**guaA – GMP synthase [glutamine-hydrolyzing] in Bordetella pertussis [Q7VVM4]**

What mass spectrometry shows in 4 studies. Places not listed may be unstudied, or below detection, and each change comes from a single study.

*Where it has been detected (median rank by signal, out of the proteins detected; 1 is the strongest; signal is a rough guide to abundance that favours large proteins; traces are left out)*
cultured cells — rank 270 of 1500 (4 studies, 150 to 490)

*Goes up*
Bordetella pertussis Tohama I cultured in Steiner-Scholte medium | iron-depleted vs iron-replete medium, wild type | 3.2× (n=4)
Bordetella pertussis Tohama I cultured in Steiner-Scholte medium | iron-depleted vs iron-replete medium, hfq mutant | 3.4× (n=4)

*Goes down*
Bordetella pertussis Tohama I bacterial cells grown in Stainer-Scholte medium | JN1 rplN 5'-UTR mutant vs wild type | 1.9× (n=3)